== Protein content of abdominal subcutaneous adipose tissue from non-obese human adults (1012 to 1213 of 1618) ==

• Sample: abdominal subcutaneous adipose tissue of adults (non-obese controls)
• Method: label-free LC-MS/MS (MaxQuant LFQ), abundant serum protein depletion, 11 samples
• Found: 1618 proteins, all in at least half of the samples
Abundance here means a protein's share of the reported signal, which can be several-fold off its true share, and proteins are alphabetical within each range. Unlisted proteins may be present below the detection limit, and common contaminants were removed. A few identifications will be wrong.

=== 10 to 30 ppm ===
{"Gene": "ACAA1", "Accession": "P09110", "Name": "3-ketoacyl-CoA thiolase, peroxisomal"}
{"Gene": "ADD3", "Accession": "Q9UEY8", "Name": "Gamma-adducin"}
{"Gene": "ADSL", "Accession": "P30566", "Name": "Adenylosuccinate lyase"}
{"Gene": "AEBP1", "Accession": "Q8IUX7", "Name": "Adipocyte enhancer-binding protein 1"}
{"Gene": "AHSP", "Accession": "Q9NZD4", "Name": "Alpha-hemoglobin-stabilizing protein"}
{"Gene": "ALYREF", "Accession": "Q86V81", "Name": "THO complex subunit 4"}
{"Gene": "ANG", "Accession": "P03950", "Name": "Angiogenin"}
{"Gene": "ANKFY1", "Accession": "Q9P2R3", "Name": "Rabankyrin-5"}
{"Gene": "ANPEP", "Accession": "P15144", "Name": "Aminopeptidase N"}
{"Gene": "AP2A2", "Accession": "O94973", "Name": "AP-2 complex subunit alpha-2"}
{"Gene": "APBB1IP", "Accession": "Q7Z5R6", "Name": "Amyloid beta A4 precursor protein-binding family B member 1-interacting protein"}
{"Gene": "APOL2", "Accession": "Q9BQE5", "Name": "Apolipoprotein L2"}
{"Gene": "APOM", "Accession": "O95445", "Name": "Apolipoprotein M"}
{"Gene": "ARCN1", "Accession": "P48444", "Name": "Coatomer subunit delta"}
{"Gene": "ATP5F1C", "Accession": "P36542", "Name": "ATP synthase F(1) complex subunit gamma, mitochondrial"}
{"Gene": "ATP5MG", "Accession": "O75964", "Name": "ATP synthase F(0) complex subunit g, mitochondrial"}
{"Gene": "ATP6V1B2", "Accession": "P21281", "Name": "V-type proton ATPase subunit B, brain isoform"}
{"Gene": "BASP1", "Accession": "P80723", "Name": "Brain acid soluble protein 1"}
{"Gene": "BCL2L13", "Accession": "Q9BXK5", "Name": "Bcl-2-like protein 13"}
{"Gene": "BPNT1", "Accession": "O95861", "Name": "3'(2'),5'-bisphosphate nucleotidase 1"}
{"Gene": "BZW1", "Accession": "Q7L1Q6", "Name": "eIF5-mimic protein 2"}
{"Gene": "C8A", "Accession": "P07357", "Name": "Complement component C8 alpha chain"}
{"Gene": "CA4", "Accession": "P22748", "Name": "Carbonic anhydrase 4"}
{"Gene": "CAMK1", "Accession": "Q14012", "Name": "Calcium/calmodulin-dependent protein kinase type 1"}
{"Gene": "CARS1", "Accession": "P49589", "Name": "Cysteine--tRNA ligase, cytoplasmic"}
{"Gene": "CAV2", "Accession": "P51636", "Name": "Caveolin-2"}
{"Gene": "CDH5", "Accession": "P33151", "Name": "Cadherin-5"}
{"Gene": "CES2", "Accession": "O00748", "Name": "Cocaine esterase"}
{"Gene": "CHCHD2/CHCHD2P9", "Accession": "Q9Y6H1", "Name": "Coiled-coil-helix-coiled-coil-helix domain-containing protein 2"}
{"Gene": "CIRBP", "Accession": "Q14011", "Name": "Cold-inducible RNA-binding protein"}
{"Gene": "CKAP4", "Accession": "Q07065", "Name": "Cytoskeleton-associated protein 4"}
{"Gene": "CKMT2", "Accession": "P17540", "Name": "Creatine kinase S-type, mitochondrial"}
{"Gene": "CNN2", "Accession": "Q99439", "Name": "Calponin-2"}
{"Gene": "COL14A1", "Accession": "Q05707", "Name": "Collagen alpha-1(XIV) chain"}
{"Gene": "COL1A1", "Accession": "P02452", "Name": "Collagen alpha-1(I) chain"}
{"Gene": "COPS2", "Accession": "P61201", "Name": "COP9 signalosome complex subunit 2"}
{"Gene": "COPZ1", "Accession": "P61923", "Name": "Coatomer subunit zeta-1"}
{"Gene": "COX6A1", "Accession": "P12074", "Name": "Cytochrome c oxidase subunit 6A1, mitochondrial"}
{"Gene": "CRABP2", "Accession": "P29373", "Name": "Cellular retinoic acid-binding protein 2"}
{"Gene": "CSDE1", "Accession": "O75534", "Name": "Cold shock domain-containing protein E1"}
{"Gene": "CST3", "Accession": "P01034", "Name": "Cystatin-C"}
{"Gene": "CTNND1", "Accession": "O60716", "Name": "Catenin delta-1"}
{"Gene": "CTSL", "Accession": "P07711", "Name": "Procathepsin L"}
{"Gene": "CUTA", "Accession": "O60888", "Name": "Protein CutA"}
{"Gene": "DCTN3", "Accession": "O75935", "Name": "Dynactin subunit 3"}
{"Gene": "DCUN1D1", "Accession": "Q96GG9", "Name": "DCN1-like protein 1"}
{"Gene": "DDAH1", "Accession": "O94760", "Name": "N(G),N(G)-dimethylarginine dimethylaminohydrolase 1"}
{"Gene": "DEFA3/DEFA1", "Accession": "P59666", "Name": "Neutrophil defensin 3"}
{"Gene": "DHRS11", "Accession": "Q6UWP2", "Name": "Dehydrogenase/reductase SDR family member 11"}
{"Gene": "DPP7", "Accession": "Q9UHL4", "Name": "Dipeptidyl peptidase 2"}
{"Gene": "DUSP3", "Accession": "P51452", "Name": "Dual specificity protein phosphatase 3"}
{"Gene": "DYNC1LI2", "Accession": "O43237", "Name": "Cytoplasmic dynein 1 light intermediate chain 2"}
{"Gene": "DYNLL1", "Accession": "P63167", "Name": "Dynein light chain 1, cytoplasmic"}
{"Gene": "EIF2S1", "Accession": "P05198", "Name": "Eukaryotic translation initiation factor 2 subunit 1"}
{"Gene": "EIF3F", "Accession": "O00303", "Name": "Eukaryotic translation initiation factor 3 subunit F"}
{"Gene": "EIF3H", "Accession": "O15372", "Name": "Eukaryotic translation initiation factor 3 subunit H"}
{"Gene": "EIF5", "Accession": "P55010", "Name": "Eukaryotic translation initiation factor 5"}
{"Gene": "EPB42", "Accession": "P16452", "Name": "Protein 4.2"}
{"Gene": "ERLIN2", "Accession": "O94905", "Name": "Erlin-2"}
{"Gene": "FBP1", "Accession": "P09467", "Name": "Fructose-1,6-bisphosphatase 1"}
{"Gene": "FCGRT", "Accession": "P55899", "Name": "IgG receptor FcRn large subunit p51"}
{"Gene": "FIS1", "Accession": "Q9Y3D6", "Name": "Mitochondrial fission 1 protein"}
{"Gene": "FKBP4", "Accession": "Q02790", "Name": "Peptidyl-prolyl cis-trans isomerase FKBP4"}
{"Gene": "FKBP9", "Accession": "O95302", "Name": "Peptidyl-prolyl cis-trans isomerase FKBP9"}
{"Gene": "FLOT2", "Accession": "Q14254", "Name": "Flotillin-2"}
{"Gene": "FN3KRP", "Accession": "Q9HA64", "Name": "Ketosamine-3-kinase"}
{"Gene": "FOLR2", "Accession": "P14207", "Name": "Folate receptor beta"}
{"Gene": "GCHFR", "Accession": "P30047", "Name": "GTP cyclohydrolase 1 feedback regulatory protein"}
{"Gene": "GLRX3", "Accession": "O76003", "Name": "Glutaredoxin-3"}
{"Gene": "GLYAT", "Accession": "Q6IB77", "Name": "Glycine N-acyltransferase"}
{"Gene": "GMPR2", "Accession": "Q9P2T1", "Name": "GMP reductase 2"}
{"Gene": "GNAI3", "Accession": "P08754", "Name": "Guanine nucleotide-binding protein G(i) subunit alpha-3"}
{"Gene": "GSPT1", "Accession": "P15170", "Name": "Eukaryotic peptide chain release factor GTP-binding subunit ERF3A"}
{"Gene": "GSTM4", "Accession": "Q03013", "Name": "Glutathione S-transferase Mu 4"}
{"Gene": "GSTT1", "Accession": "P30711", "Name": "Glutathione S-transferase theta-1"}
{"Gene": "GUK1", "Accession": "Q16774", "Name": "Guanylate kinase"}
{"Gene": "GYPA", "Accession": "P02724", "Name": "Glycophorin-A"}
{"Gene": "HDHD2", "Accession": "Q9H0R4", "Name": "Haloacid dehalogenase-like hydrolase domain-containing protein 2"}
{"Gene": "HMBS", "Accession": "P08397", "Name": "Porphobilinogen deaminase"}
{"Gene": "HNRNPA0", "Accession": "Q13151", "Name": "Heterogeneous nuclear ribonucleoprotein A0"}
{"Gene": "HNRNPH2", "Accession": "P55795", "Name": "Heterogeneous nuclear ribonucleoprotein H2"}
{"Gene": "HNRNPH3", "Accession": "P31942", "Name": "Heterogeneous nuclear ribonucleoprotein H3"}
{"Gene": "HSP90AB2P", "Accession": "Q58FF8", "Name": "Putative heat shock protein HSP 90-beta 2"}
{"Gene": "ITIH3", "Accession": "Q06033", "Name": "Inter-alpha-trypsin inhibitor heavy chain H3"}
{"Gene": "KARS1", "Accession": "Q15046", "Name": "Lysine--tRNA ligase"}
{"Gene": "LAMTOR1", "Accession": "Q6IAA8", "Name": "Ragulator complex protein LAMTOR1"}
{"Gene": "LAMTOR5", "Accession": "O43504", "Name": "Ragulator complex protein LAMTOR5"}
{"Gene": "LETM1", "Accession": "O95202", "Name": "Mitochondrial proton/calcium exchanger protein"}
{"Gene": "LGMN", "Accession": "Q99538", "Name": "Legumain"}
{"Gene": "LMAN1", "Accession": "P49257", "Name": "Protein ERGIC-53"}
{"Gene": "LMCD1", "Accession": "Q9NZU5", "Name": "LIM and cysteine-rich domains protein 1"}
{"Gene": "LMNB2", "Accession": "Q03252", "Name": "Lamin-B2"}
{"Gene": "LRPAP1", "Accession": "P30533", "Name": "Alpha-2-macroglobulin receptor-associated protein"}
{"Gene": "LXN", "Accession": "Q9BS40", "Name": "Latexin"}
{"Gene": "LYPLAL1", "Accession": "Q5VWZ2", "Name": "Lysophospholipase-like protein 1"}
{"Gene": "LYVE1", "Accession": "Q9Y5Y7", "Name": "Lymphatic vessel endothelial hyaluronic acid receptor 1"}
{"Gene": "MAT2B", "Accession": "Q9NZL9", "Name": "Methionine adenosyltransferase 2 subunit beta"}
{"Gene": "MCEE", "Accession": "Q96PE7", "Name": "Methylmalonyl-CoA epimerase, mitochondrial"}
{"Gene": "MGST3", "Accession": "O14880", "Name": "Glutathione S-transferase 3, mitochondrial"}
{"Gene": "MRC1", "Accession": "P22897", "Name": "Macrophage mannose receptor 1"}
{"Gene": "MRC2", "Accession": "Q9UBG0", "Name": "C-type mannose receptor 2"}
{"Gene": "MT-CO2", "Accession": "P00403", "Name": "Cytochrome c oxidase subunit 2"}
{"Gene": "MTARC1", "Accession": "Q5VT66", "Name": "Mitochondrial amidoxime-reducing component 1"}
{"Gene": "MTURN", "Accession": "Q8N3F0", "Name": "Maturin"}
{"Gene": "NACA", "Accession": "E9PAV3", "Name": "Nascent polypeptide-associated complex subunit alpha, muscle-specific form"}
{"Gene": "NAP1L4", "Accession": "Q99733", "Name": "Nucleosome assembly protein 1-like 4"}
{"Gene": "NAXD", "Accession": "Q8IW45", "Name": "ATP-dependent (S)-NAD(P)H-hydrate dehydratase"}
{"Gene": "NCALD", "Accession": "P61601", "Name": "Neurocalcin-delta"}
{"Gene": "NDUFV1", "Accession": "P49821", "Name": "NADH dehydrogenase [ubiquinone] flavoprotein 1, mitochondrial"}
{"Gene": "NFU1", "Accession": "Q9UMS0", "Name": "NFU1 iron-sulfur cluster scaffold homolog, mitochondrial"}
{"Gene": "NHERF1", "Accession": "O14745", "Name": "Na(+)/H(+) exchange regulatory cofactor NHE-RF1"}
{"Gene": "NPEPL1", "Accession": "Q8NDH3", "Name": "Probable aminopeptidase NPEPL1"}
{"Gene": "NT5C", "Accession": "Q8TCD5", "Name": "5'(3')-deoxyribonucleotidase, cytosolic type"}
{"Gene": "NUDC", "Accession": "Q9Y266", "Name": "Nuclear migration protein nudC"}
{"Gene": "OLA1", "Accession": "Q9NTK5", "Name": "Obg-like ATPase 1"}
{"Gene": "OPA1", "Accession": "O60313", "Name": "Dynamin-like GTPase OPA1, mitochondrial"}
{"Gene": "PDHX", "Accession": "O00330", "Name": "Pyruvate dehydrogenase protein X component, mitochondrial"}
{"Gene": "PDLIM7", "Accession": "Q9NR12", "Name": "PDZ and LIM domain protein 7"}
{"Gene": "PECR", "Accession": "Q9BY49", "Name": "Peroxisomal trans-2-enoyl-CoA reductase"}
{"Gene": "PFDN1", "Accession": "O60925", "Name": "Prefoldin subunit 1"}
{"Gene": "PFDN5", "Accession": "Q99471", "Name": "Prefoldin subunit 5"}
{"Gene": "PGM3", "Accession": "O95394", "Name": "Phosphoacetylglucosamine mutase"}
{"Gene": "PHLDB1", "Accession": "Q86UU1", "Name": "Pleckstrin homology-like domain family B member 1"}
{"Gene": "PI16", "Accession": "Q6UXB8", "Name": "Peptidase inhibitor 16"}
{"Gene": "PITPNB", "Accession": "P48739", "Name": "Phosphatidylinositol transfer protein beta isoform"}
{"Gene": "PITRM1", "Accession": "Q5JRX3", "Name": "Presequence protease, mitochondrial"}
{"Gene": "PLPBP", "Accession": "O94903", "Name": "Pyridoxal phosphate homeostasis protein"}
{"Gene": "PLVAP", "Accession": "Q9BX97", "Name": "Plasmalemma vesicle-associated protein"}
{"Gene": "PNPO", "Accession": "Q9NVS9", "Name": "Pyridoxine-5'-phosphate oxidase"}
{"Gene": "POGLUT3", "Accession": "Q7Z4H8", "Name": "Protein O-glucosyltransferase 3"}
{"Gene": "PON2", "Accession": "Q15165", "Name": "Serum paraoxonase/arylesterase 2"}
{"Gene": "PPP2CA", "Accession": "P67775", "Name": "Serine/threonine-protein phosphatase 2A catalytic subunit alpha isoform"}
{"Gene": "PPP2R2A", "Accession": "P63151", "Name": "Serine/threonine-protein phosphatase 2A 55 kDa regulatory subunit B alpha isoform"}
{"Gene": "PRPS1", "Accession": "P60891", "Name": "Ribose-phosphate pyrophosphokinase 1"}
{"Gene": "PSMD11", "Accession": "O00231", "Name": "26S proteasome non-ATPase regulatory subunit 11"}
{"Gene": "PSMD13", "Accession": "Q9UNM6", "Name": "26S proteasome non-ATPase regulatory subunit 13"}
{"Gene": "PSMD7", "Accession": "P51665", "Name": "26S proteasome non-ATPase regulatory subunit 7"}
{"Gene": "PSMD8", "Accession": "P48556", "Name": "26S proteasome non-ATPase regulatory subunit 8"}
{"Gene": "PTER", "Accession": "Q96BW5", "Name": "N-acetyltaurine hydrolase"}
{"Gene": "PTGR2", "Accession": "Q8N8N7", "Name": "Prostaglandin reductase 2"}
{"Gene": "RAB10", "Accession": "P61026", "Name": "Ras-related protein Rab-10"}
{"Gene": "RBMX/RBMXL1", "Accession": "P38159", "Name": "RNA-binding motif protein, X chromosome"}
{"Gene": "RCN3", "Accession": "Q96D15", "Name": "Reticulocalbin-3"}
{"Gene": "RFTN1", "Accession": "Q14699", "Name": "Raftlin"}
{"Gene": "RPA3", "Accession": "P35244", "Name": "Replication protein A 14 kDa subunit"}
{"Gene": "RPL30", "Accession": "P62888", "Name": "Large ribosomal subunit protein eL30"}
{"Gene": "RPL7A", "Accession": "P62424", "Name": "Large ribosomal subunit protein eL8"}
{"Gene": "RPN2", "Accession": "P04844", "Name": "Dolichyl-diphosphooligosaccharide--protein glycosyltransferase subunit 2"}
{"Gene": "RPS18", "Accession": "P62269", "Name": "Small ribosomal subunit protein uS13"}
{"Gene": "RPS3A", "Accession": "P61247", "Name": "Small ribosomal subunit protein eS1"}
{"Gene": "RPS5", "Accession": "P46782", "Name": "Small ribosomal subunit protein uS7"}
{"Gene": "RTCB", "Accession": "Q9Y3I0", "Name": "RNA-splicing ligase RtcB homolog"}
{"Gene": "RTN1", "Accession": "Q16799", "Name": "Reticulon-1"}
{"Gene": "RUVBL2", "Accession": "Q9Y230", "Name": "RuvB-like 2"}
{"Gene": "SAMHD1", "Accession": "Q9Y3Z3", "Name": "Deoxynucleoside triphosphate triphosphohydrolase SAMHD1"}
{"Gene": "SCARB2", "Accession": "Q14108", "Name": "Lysosome membrane protein 2"}
{"Gene": "SEC31A", "Accession": "O94979", "Name": "Protein transport protein Sec31A"}
{"Gene": "SERPINB1", "Accession": "P30740", "Name": "Leukocyte elastase inhibitor"}
{"Gene": "SETD7", "Accession": "Q8WTS6", "Name": "Histone-lysine N-methyltransferase SETD7"}
{"Gene": "SKIC8", "Accession": "Q9GZS3", "Name": "Superkiller complex protein 8"}
{"Gene": "SLC19A3", "Accession": "Q9BZV2", "Name": "Thiamine transporter 2"}
{"Gene": "SLC2A1", "Accession": "P11166", "Name": "Solute carrier family 2, facilitated glucose transporter member 1"}
{"Gene": "SLC35A4", "Accession": "L0R6Q1", "Name": "SLC35A4 upstream open reading frame protein"}
{"Gene": "SLC3A2", "Accession": "P08195", "Name": "Amino acid transporter heavy chain SLC3A2"}
{"Gene": "SMS", "Accession": "P52788", "Name": "Spermine synthase"}
{"Gene": "SNRPD3", "Accession": "P62318", "Name": "Small nuclear ribonucleoprotein Sm D3"}
{"Gene": "SNTB2", "Accession": "Q13425", "Name": "Beta-2-syntrophin"}
{"Gene": "SNU13", "Accession": "P55769", "Name": "NHP2-like protein 1"}
{"Gene": "SRSF7", "Accession": "Q16629", "Name": "Serine/arginine-rich splicing factor 7"}
{"Gene": "SSBP1", "Accession": "Q04837", "Name": "Single-stranded DNA-binding protein, mitochondrial"}
{"Gene": "STAT3", "Accession": "P40763", "Name": "Signal transducer and activator of transcription 3"}
{"Gene": "STMN1", "Accession": "P16949", "Name": "Stathmin"}
{"Gene": "STXBP1", "Accession": "P61764", "Name": "Syntaxin-binding protein 1"}
{"Gene": "SULT1A1/SULT1A2", "Accession": "P50225", "Name": "Sulfotransferase 1A1"}
{"Gene": "SUMF2", "Accession": "Q8NBJ7", "Name": "Inactive C-alpha-formylglycine-generating enzyme 2"}
{"Gene": "SURF4", "Accession": "O15260", "Name": "Surfeit locus protein 4"}
{"Gene": "SYNM", "Accession": "O15061", "Name": "Synemin"}
{"Gene": "TAX1BP3", "Accession": "O14907", "Name": "Tax1-binding protein 3"}
{"Gene": "TBCB", "Accession": "Q99426", "Name": "Tubulin-folding cofactor B"}
{"Gene": "TECR", "Accession": "Q9NZ01", "Name": "Very-long-chain enoyl-CoA reductase"}
{"Gene": "TF", "Accession": "P02787", "Name": "Serotransferrin"}
{"Gene": "TFG", "Accession": "Q92734", "Name": "Protein TFG"}
{"Gene": "TGFB1I1", "Accession": "O43294", "Name": "Transforming growth factor beta-1-induced transcript 1 protein"}
{"Gene": "THY1", "Accession": "P04216", "Name": "Thy-1 membrane glycoprotein"}
{"Gene": "TMED10", "Accession": "P49755", "Name": "Transmembrane emp24 domain-containing protein 10"}
{"Gene": "TMPO", "Accession": "P42167", "Name": "Lamina-associated polypeptide 2, isoforms beta/gamma"}
{"Gene": "TMT1A", "Accession": "Q9H8H3", "Name": "Thiol S-methyltransferase TMT1A"}
{"Gene": "TMX1", "Accession": "Q9H3N1", "Name": "Thioredoxin-related transmembrane protein 1"}
{"Gene": "TNPO1", "Accession": "Q92973", "Name": "Transportin-1"}
{"Gene": "TP53I3", "Accession": "Q53FA7", "Name": "Quinone oxidoreductase PIG3"}
{"Gene": "TSNAX", "Accession": "Q99598", "Name": "Translin-associated protein X"}
{"Gene": "TSPO", "Accession": "P30536", "Name": "Translocator protein"}
{"Gene": "TTC38", "Accession": "Q5R3I4", "Name": "Tetratricopeptide repeat protein 38"}
{"Gene": "TXN2", "Accession": "Q99757", "Name": "Thioredoxin, mitochondrial"}
{"Gene": "TXNDC12", "Accession": "O95881", "Name": "Thioredoxin domain-containing protein 12"}
{"Gene": "TXNRD2", "Accession": "Q9NNW7", "Name": "Thioredoxin reductase 2, mitochondrial"}
{"Gene": "UBA3", "Accession": "Q8TBC4", "Name": "NEDD8-activating enzyme E1 catalytic subunit"}
{"Gene": "UBE2K", "Accession": "P61086", "Name": "Ubiquitin-conjugating enzyme E2 K"}
{"Gene": "UBE2V2", "Accession": "Q15819", "Name": "Ubiquitin-conjugating enzyme E2 variant 2"}
{"Gene": "UGDH", "Accession": "O60701", "Name": "UDP-glucose 6-dehydrogenase"}
{"Gene": "VASP", "Accession": "P50552", "Name": "Vasodilator-stimulated phosphoprotein"}
{"Gene": "VBP1", "Accession": "P61758", "Name": "Prefoldin subunit 3"}